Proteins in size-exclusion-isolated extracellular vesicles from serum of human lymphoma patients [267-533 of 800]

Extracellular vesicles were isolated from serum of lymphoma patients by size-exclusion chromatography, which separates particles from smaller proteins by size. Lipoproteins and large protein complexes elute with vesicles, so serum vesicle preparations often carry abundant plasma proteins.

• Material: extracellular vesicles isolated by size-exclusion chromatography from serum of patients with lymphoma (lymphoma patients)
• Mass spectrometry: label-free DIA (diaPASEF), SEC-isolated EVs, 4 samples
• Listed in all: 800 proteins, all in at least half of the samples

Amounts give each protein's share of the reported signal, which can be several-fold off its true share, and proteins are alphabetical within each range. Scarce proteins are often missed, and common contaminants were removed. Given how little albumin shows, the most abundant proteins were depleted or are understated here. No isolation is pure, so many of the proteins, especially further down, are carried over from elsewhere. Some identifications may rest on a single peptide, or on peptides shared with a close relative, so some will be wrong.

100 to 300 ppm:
COLEC11 (Collectin-11): known location: secreted; IGFBP3 (Insulin-like growth factor-binding protein 3): known location: secreted and nucleus; PFN1 (Profilin-1): known location: cytoplasm and cytoskeleton; S100A9 (Protein S100-A9): known location: secreted and cytoplasm; THBS4 (Thrombospondin-4): known location: endoplasmic reticulum and sarcoplasmic reticulum.

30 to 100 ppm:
A2ML1 (Alpha-2-macroglobulin-like protein 1): known location: secreted; ABI3BP (Target of Nesh-SH3): known location: secreted; ABL2 (Tyrosine-protein kinase ABL2): known location: cytoplasm and cytoskeleton; ACTN4 (Alpha-actinin-4): known location: nucleus and cytoplasm; ADAMTS13 (A disintegrin and metalloproteinase with thrombospondin motifs 13): known location: secreted; ADAMTSL4 (ADAMTS-like protein 4): known location: secreted and extracellular space; ADGRF5 (Adhesion G protein-coupled receptor F5): known location: cell membrane; ADGRG6 (Adhesion G-protein coupled receptor G6): known location: cell membrane; AHNAK (Neuroblast differentiation-associated protein AHNAK): known location: nucleus; ALDOA (Fructose-bisphosphate aldolase A): known location: cytoplasm and myofibril; ANGPT1 (Angiopoietin-1): known location: secreted; ANGPTL6 (Angiopoietin-related protein 6): known location: secreted; ANGPTL8 (Angiopoietin-like protein 8): known location: secreted; ANPEP (Aminopeptidase N): known location: cell membrane; ANXA1 (Annexin A1): known location: nucleus and cytoplasm; ANXA2 (Annexin A2): known location: secreted and extracellular space; APMAP (Adipocyte plasma membrane-associated protein): known location: membrane.
APOA5 (Apolipoprotein A-V): known location: secreted and early endosome; ARPC4 (Actin-related protein 2/3 complex subunit 4): known location: cytoplasm and cytoskeleton; ATP5F1A (ATP synthase F(1) complex subunit alpha, mitochondrial): known location: mitochondrion and cell membrane; BLMH (Bleomycin hydrolase): known location: cytoplasm and cytoplasmic granule; BTD (Biotinidase): known location: secreted and extracellular space; CAPZA1 (F-actin-capping protein subunit alpha-1): known location: cytoplasm and cytoskeleton; CAT (Catalase): known location: peroxisome; CD14 (Monocyte differentiation antigen CD14): known location: cell membrane and secreted; CD163 (Scavenger receptor cysteine-rich type 1 protein M130): known location: secreted and cell membrane; CD248 (Endosialin): known location: membrane; CD34 (Hematopoietic progenitor cell antigen CD34): known location: membrane; CD36 (Platelet glycoprotein 4): known location: cell membrane and membrane raft; CD44 (CD44 antigen): known location: cell membrane and cell projection; CD81 (CD81 antigen): known location: cell membrane and basolateral cell membrane; CD9 (CD9 antigen): known location: cell membrane and membrane; CD99 (CD99 antigen): known location: membrane; CDH5 (Cadherin-5): known location: cell junction and adherens junction.
CFHR2 (Complement factor H-related protein 2): known location: secreted; CFL1 (Cofilin-1): known location: nucleus and cytoplasm; CILP (Cartilage intermediate layer protein 1): known location: secreted and extracellular space; CNTN4 (Contactin-4): known location: cell membrane and secreted; COL18A1 (Collagen alpha-1(XVIII) chain): known location: secreted and extracellular space; COL1A1 (Collagen alpha-1(I) chain): known location: secreted and extracellular space; COL6A1 (Collagen alpha-1(VI) chain): known location: secreted and extracellular space; COL6A2 (Collagen alpha-2(VI) chain): known location: secreted and extracellular space; COMP (Cartilage oligomeric matrix protein): known location: secreted and extracellular space; CPB2 (Carboxypeptidase B2): known location: secreted; CR1 (Complement receptor type 1): known location: membrane; CREG1 (Protein CREG1): known location: secreted; CRTAC1 (Cartilage acidic protein 1): known location: secreted and extracellular space; CSF1R (Macrophage colony-stimulating factor 1 receptor): known location: cell membrane; CTSB (Cathepsin B): known location: lysosome and melanosome; CTSD (Cathepsin D): known location: lysosome and melanosome; CTSG (Cathepsin G): known location: cell membrane and cytoplasmic granule.
DCXR (L-xylulose reductase): known location: membrane; EEF2 (Elongation factor 2): known location: cytoplasm and nucleus; EFEMP1 (EGF-containing fibulin-like extracellular matrix protein 1): known location: secreted and extracellular space; EIF4A1 (Eukaryotic initiation factor 4A-I): known location: cytoplasm and perinuclear region; EMILIN1 (EMILIN-1): known location: secreted and extracellular space; ENO1 (Alpha-enolase): known location: cytoplasm and cell membrane; F11 (Coagulation factor XI): known location: secreted; F11R (Junctional adhesion molecule A): known location: cell junction and tight junction; FABP5 (Fatty acid-binding protein 5): known location: cytoplasm and nucleus; FCGR3A (Low affinity immunoglobulin gamma Fc region receptor III-A): known location: cell membrane and secreted; FERMT3 (Fermitin family homolog 3): known location: cell projection and podosome; FETUB (Fetuin-B): known location: secreted; FGL1 (Fibrinogen-like protein 1): known location: secreted; FSTL1 (Follistatin-related protein 1): known location: secreted; FTL (Ferritin light chain): known location: cytoplasmic vesicle and autophagosome; GBA1 (Lysosomal acid glucosylceramidase): known location: lysosome; GDI2 (Rab GDP dissociation inhibitor beta): known location: cytoplasm and membrane.
GGT3P/GGT1/GGT2P (Putative glutathione hydrolase 3 proenzyme): known location: membrane; GM2A (Ganglioside GM2 activator): known location: lysosome; GNAI2 (Guanine nucleotide-binding protein G(i) subunit alpha-2): known location: cytoplasm and cytoskeleton; GNB1 (Guanine nucleotide-binding protein G(I)/G(S)/G(T) subunit beta-1); GSDMA (Gasdermin-A): known location: cytoplasm and perinuclear region; H2AC4/H2AC25/H2AC6 (Histone H2A type 1-B/E): known location: nucleus and chromosome; H2BC12/H2BC12L/H2BC5/… (Histone H2B type 1-K): known location: nucleus and chromosome; H3C1/H3-3A/H3-4/… (Histone H3.1): known location: nucleus and chromosome; H4C1 (Histone H4): known location: nucleus and chromosome; HABP2 (Factor VII-activating protease): known location: secreted; HBG2 (Hemoglobin subunit gamma-2); HEG1 (Protein HEG homolog 1): known location: cell membrane and cell junction; HEXB (Beta-hexosaminidase subunit beta): known location: lysosome and cytoplasmic vesicle; HLA-A (HLA class I histocompatibility antigen, A alpha chain): known location: cell membrane and endoplasmic reticulum; HMCN1 (Hemicentin-1): known location: secreted and extracellular space; HSP90AA1 (Heat shock protein HSP 90-alpha): known location: nucleus and cytoplasm; HSP90B1 (Endoplasmin): known location: endoplasmic reticulum and sarcoplasmic reticulum lumen.
HSPA5 (Endoplasmic reticulum chaperone BiP): known location: endoplasmic reticulum and melanosome; HSPA8 (Heat shock cognate 71 kDa protein): known location: cytoplasm and melanosome; HSPB1 (Heat shock protein beta-1): known location: cytoplasm and nucleus; HSPG2 (Basement membrane-specific heparan sulfate proteoglycan core protein): known location: secreted and extracellular space; IFIT2 (Interferon-induced protein with tetratricopeptide repeats 2): known location: cytoplasm and endoplasmic reticulum; IGF2R (Cation-independent mannose-6-phosphate receptor): known location: Golgi and endosome membrane; IGHD (Immunoglobulin heavy constant delta): known location: secreted and cell membrane; IGHV1-24 (Immunoglobulin heavy variable 1-24): known location: secreted and cell membrane; IGHV1-3 (Immunoglobulin heavy variable 1-3): known location: secreted and cell membrane; IGHV1-46 (Immunoglobulin heavy variable 1-46): known location: secreted and cell membrane; IGHV1-58 (Immunoglobulin heavy variable 1-58): known location: secreted and cell membrane; IGHV1-8 (Immunoglobulin heavy variable 1-8): known location: secreted and cell membrane; IGHV2-5 (Immunoglobulin heavy variable 2-5): known location: secreted and cell membrane; IGHV2-70D (Immunoglobulin heavy variable 2-70D): known location: secreted and cell membrane; IGHV3-11 (Immunoglobulin heavy variable 3-11): known location: secreted and cell membrane; IGHV3-43 (Immunoglobulin heavy variable 3-43): known location: secreted and cell membrane; IGHV3-48 (Immunoglobulin heavy variable 3-48): known location: secreted and cell membrane.
IGHV3-53 (Immunoglobulin heavy variable 3-53): known location: secreted and cell membrane; IGHV3-7 (Immunoglobulin heavy variable 3-7): known location: secreted and cell membrane; IGHV4-28 (Immunoglobulin heavy variable 4-28): known location: secreted and cell membrane; IGHV4-30-2 (Immunoglobulin heavy variable 4-30-2): known location: secreted and cell membrane; IGHV4-4 (Immunoglobulin heavy variable 4-4): known location: secreted and cell membrane; IGHV5-10-1 (Immunoglobulin heavy variable 5-10-1): known location: secreted and cell membrane; IGKV1-8 (Immunoglobulin kappa variable 1-8): known location: secreted and cell membrane; IGKV1D-13/IGKV1-13 (Immunoglobulin kappa variable 1D-13): known location: secreted and cell membrane; IGKV1D-33/IGKV1-33 (Immunoglobulin kappa variable 1D-33): known location: secreted and cell membrane; IGKV1D-8 (Immunoglobulin kappa variable 1D-8): known location: secreted and cell membrane; IGKV2-28/IGKV2D-28 (Immunoglobulin kappa variable 2-28): known location: secreted and cell membrane; IGKV2D-30 (Immunoglobulin kappa variable 2D-30): known location: secreted and cell membrane; IGLV2-11 (Immunoglobulin lambda variable 2-11): known location: secreted and cell membrane; IGLV2-23 (Immunoglobulin lambda variable 2-23): known location: secreted and cell membrane; IGLV3-1 (Immunoglobulin lambda variable 3-1): known location: secreted and cell membrane; IGLV3-16 (Immunoglobulin lambda variable 3-16): known location: secreted and cell membrane; IGLV4-3 (Immunoglobulin lambda variable 4-3): known location: secreted and cell membrane.
IGLV4-60 (Immunoglobulin lambda variable 4-60): known location: secreted and cell membrane; IGLV4-69 (Immunoglobulin lambda variable 4-69): known location: secreted and cell membrane; IGLV5-37 (Immunoglobulin lambda variable 5-37): known location: secreted and cell membrane; IGLV5-45 (Immunoglobulin lambda variable 5-45): known location: secreted and cell membrane; IGLV6-57 (Immunoglobulin lambda variable 6-57): known location: secreted and cell membrane; IGLV7-46 (Immunoglobulin lambda variable 7-46): known location: secreted and cell membrane; IL1RAP (Interleukin-1 receptor accessory protein): known location: cell membrane and secreted; ILK (Scaffold protein ILK): known location: cell junction and focal adhesion; IQGAP1 (Ras GTPase-activating-like protein IQGAP1): known location: cell membrane and nucleus; ITGA2 (Integrin alpha-2): known location: membrane; ITGB1 (Integrin beta-1): known location: cell membrane and cell projection; ITGB3 (Integrin beta-3): known location: cell membrane and cell projection; JUP (Junction plakoglobin): known location: cell junction and adherens junction; LAMA2 (Laminin subunit alpha-2): known location: secreted and extracellular space; LAMB1 (Laminin subunit beta-1): known location: secreted and extracellular space; LAMC1 (Laminin subunit gamma-1): known location: secreted and extracellular space; LAMP1 (Lysosome-associated membrane glycoprotein 1): known location: lysosome and endosome membrane.
LAMP2 (Lysosome-associated membrane glycoprotein 2): known location: lysosome and endosome membrane; LBP (Lipopolysaccharide-binding protein): known location: secreted and cytoplasmic granule membrane; LCN2 (Neutrophil gelatinase-associated lipocalin): known location: secreted and cytoplasmic granule lumen; LCP1 (Plastin-2): known location: cytoplasm and cytoskeleton; LDHB (L-lactate dehydrogenase B chain): known location: cytoplasm and mitochondrion; LDLR (Low-density lipoprotein receptor): known location: cell membrane and membrane; LGALS7 (Galectin-7): known location: cytoplasm and nucleus; LGALSL (Galectin-related protein); LMAN2 (Vesicular integral-membrane protein VIP36): known location: endoplasmic reticulum and Golgi; LTF (Lactotransferrin): known location: secreted and cytoplasmic granule; LYZ (Lysozyme C): known location: secreted; MCAM (Cell surface glycoprotein MUC18): known location: membrane; MDH1 (Malate dehydrogenase, cytoplasmic): known location: cytoplasm and cytosol; MEGF8 (Multiple epidermal growth factor-like domains protein 8): known location: membrane; MMP9 (Matrix metalloproteinase-9): known location: secreted and extracellular space; MPIG6B (Megakaryocyte and platelet inhibitory receptor G6b): known location: endoplasmic reticulum and Golgi; MPO (Myeloperoxidase): known location: lysosome.
MST1 (Hepatocyte growth factor-like protein): known location: secreted; MUC1 (Mucin-1): known location: apical cell membrane and secreted; NCAM1 (Neural cell adhesion molecule 1): known location: cell membrane and secreted; NCCRP1 (F-box only protein 50): known location: cytoplasm; NDUFC1 (NADH dehydrogenase [ubiquinone] 1 subunit C1, mitochondrial): known location: mitochondrion; NOTCH2 (Neurogenic locus notch homolog protein 2): known location: cell membrane and nucleus; NOTCH3 (Neurogenic locus notch homolog protein 3): known location: cell membrane and nucleus; NRP1 (Neuropilin-1): known location: secreted and mitochondrion; OAF (Out at first protein homolog); OIT3 (Oncoprotein-induced transcript 3 protein): known location: nucleus; OLFM1 (Noelin): known location: secreted and synapse; PCBP1 (Poly(rC)-binding protein 1): known location: nucleus and cytoplasm; PCOLCE (Procollagen C-endopeptidase enhancer 1): known location: secreted; PCSK6 (Proprotein convertase subtilisin/kexin type 6): known location: secreted and endoplasmic reticulum; PCSK9 (Proprotein convertase subtilisin/kexin type 9): known location: cytoplasm and secreted; PDIA3 (Protein disulfide-isomerase A3): known location: endoplasmic reticulum and melanosome; PECAM1 (Platelet endothelial cell adhesion molecule): known location: cell membrane and membrane raft.
PGK1 (Phosphoglycerate kinase 1): known location: cytoplasm and cytosol; PI16 (Peptidase inhibitor 16): known location: secreted; PKP1 (Plakophilin-1): known location: cell junction and desmosome; PLXDC2 (Plexin domain-containing protein 2): known location: membrane; PLXNB1 (Plexin-B1): known location: cell membrane and secreted; PNP (Purine nucleoside phosphorylase): known location: cytoplasm; POF1B (Protein POF1B): known location: cell junction and tight junction; PON3 (Serum paraoxonase/lactonase 3): known location: secreted and extracellular space; POSTN (Periostin): known location: Golgi and secreted; PRDX1 (Peroxiredoxin-1): known location: cytoplasm and melanosome; PRDX2 (Peroxiredoxin-2): known location: cytoplasm; PRG2 (Bone marrow proteoglycan): known location: secreted and cytoplasmic vesicle; PROZ (Vitamin K-dependent protein Z): known location: secreted; PSMA3 (Proteasome subunit alpha type-3): known location: cytoplasm and nucleus; PSMA4 (Proteasome subunit alpha type-4): known location: cytoplasm and nucleus; PSMA5 (Proteasome subunit alpha type-5): known location: cytoplasm and nucleus; PSMA6 (Proteasome subunit alpha type-6): known location: cytoplasm and nucleus.
PSMA7 (Proteasome subunit alpha type-7): known location: cytoplasm and nucleus; PSMB2 (Proteasome subunit beta type-2): known location: cytoplasm and nucleus; PSMB3 (Proteasome subunit beta type-3): known location: cytoplasm and nucleus; PSMB6 (Proteasome subunit beta type-6): known location: cytoplasm and nucleus; PTGDS (Prostaglandin-H2 D-isomerase): known location: rough endoplasmic reticulum and nucleus; PTPRF (Receptor-type tyrosine-protein phosphatase F): known location: membrane; PTPRG (Receptor-type tyrosine-protein phosphatase gamma): known location: membrane; PTPRJ (Receptor-type tyrosine-protein phosphatase eta): known location: cell membrane and cell projection; QSOX1 (Sulfhydryl oxidase 1): known location: Golgi and secreted; RAB1B (Ras-related protein Rab-1B): known location: cytoplasm and membrane; RAB7A (Ras-related protein Rab-7a): known location: cytoplasmic vesicle and phagosome membrane; RAC3/RAC1 (Ras-related C3 botulinum toxin substrate 3): known location: cytoplasm and endomembrane system; RAP1B (Ras-related protein Rap-1b): known location: cell membrane and cytoplasm; RBP4 (Retinol-binding protein 4): known location: secreted; RIOX1 (Ribosomal oxygenase 1): known location: nucleus and nucleolus; RPLP1 (Large ribosomal subunit protein P1); RSPO1 (R-spondin-1): known location: secreted and nucleus.
RSU1 (Ras suppressor protein 1); S100A11 (Protein S100-A11): known location: cytoplasm and nucleus; S100A12 (Protein S100-A12): known location: secreted and cytoplasm; S100A6 (Protein S100-A6): known location: nucleus and cytoplasm; SCGB1D2 (Secretoglobin family 1D member 2): known location: secreted; SDC1 (Syndecan-1): known location: membrane and secreted; SDCBP (Syntenin-1): known location: cell junction and focal adhesion; SERPINA5 (Plasma serine protease inhibitor): known location: secreted and extracellular space; SERPINA6 (Corticosteroid-binding globulin): known location: secreted; SERPINA7 (Thyroxine-binding globulin): known location: secreted; SERPINF1 (Pigment epithelium-derived factor): known location: secreted and melanosome; SH3BGRL3 (SH3 domain-binding glutamic acid-rich-like protein 3): known location: cytoplasm and cytosol; SHBG (Sex hormone-binding globulin): known location: secreted; SLC2A3/SLC2A14 (Solute carrier family 2, facilitated glucose transporter member 3): known location: cell membrane and perikaryon; SLC4A1 (Band 3 anion transport protein): known location: cell membrane and basolateral cell membrane; SNED1 (Sushi, nidogen and EGF-like domain-containing protein 1): known location: secreted and extracellular space; SPARCL1 (SPARC-like protein 1): known location: secreted and extracellular space.
SPP2 (Secreted phosphoprotein 24): known location: secreted; STOM (Stomatin): known location: cell membrane and cytoplasm; SYPL1 (Synaptophysin-like protein 1): known location: cytoplasmic vesicle membrane and melanosome; TIMP1 (Metalloproteinase inhibitor 1): known location: secreted; TKT (Transketolase); TLN1 (Talin-1): known location: cell projection and ruffle membrane; TLN2 (Talin-2): known location: cytoplasm and cell junction; TNXB (Tenascin-X): known location: secreted and extracellular space; TUBA1B (Tubulin alpha-1B chain): known location: cytoplasm and cytoskeleton; TUBA4A (Tubulin alpha-4A chain): known location: cytoplasm and cytoskeleton; TUBB (Tubulin beta chain): known location: cytoplasm and cytoskeleton; TUBB1 (Tubulin beta-1 chain): known location: cytoplasm and cytoskeleton; TUBB2A/TUBB2B (Tubulin beta-2A chain): known location: cytoplasm and cytoskeleton; TUBB4B (Tubulin beta-4B chain): known location: cytoplasm and cytoskeleton; TXN (Thioredoxin): known location: nucleus and cytoplasm; UBB/UBC/RPS27A/… (Polyubiquitin-B): known location: cytoplasm and nucleus; VASN (Vasorin): known location: membrane and secreted.
VCAM1 (Vascular cell adhesion protein 1): known location: cell membrane and secreted; VCAN (Versican core protein): known location: secreted and extracellular space; VCL (Vinculin): known location: cell membrane and cell junction; WDR1 (WD repeat-containing protein 1): known location: cytoplasm and cytoskeleton; WFDC12 (WAP four-disulfide core domain protein 12): known location: secreted; YWHAZ (14-3-3 protein zeta/delta): known location: cytoplasm and melanosome; ZNF430 (Zinc finger protein 430): known location: nucleus.

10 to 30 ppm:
ASAH1 (Acid ceramidase): known location: lysosome and secreted; CPA4 (Carboxypeptidase A4): known location: secreted; DMBT1 (Scavenger receptor cysteine-rich domain-containing protein DMBT1): known location: secreted; GOLM1 (Golgi membrane protein 1): known location: Golgi; GP9 (Platelet glycoprotein IX): known location: membrane; GSR (Glutathione reductase, mitochondrial): known location: mitochondrion and cytoplasm; GSTP1 (Glutathione S-transferase P): known location: cytoplasm and mitochondrion; IGF2 (Insulin-like growth factor 2): known location: secreted; IGKV2-40/IGKV2D-40 (Immunoglobulin kappa variable 2-40): known location: secreted and cell membrane; LIMS1 (LIM and senescent cell antigen-like-containing domain protein 1): known location: cell junction and focal adhesion; MSN (Moesin): known location: cell membrane and cytoplasm; PKM (Pyruvate kinase PKM): known location: cytoplasm and nucleus.
PTX3 (Pentraxin-related protein PTX3): known location: secreted; RAB10 (Ras-related protein Rab-10): known location: cytoplasmic vesicle membrane and Golgi; RPL22 (Large ribosomal subunit protein eL22): known location: cytoplasm; TPM4 (Tropomyosin alpha-4 chain): known location: cytoplasm and cytoskeleton; TUBA3C/TUBA3D (Tubulin alpha-3C chain): known location: cytoplasm and cytoskeleton.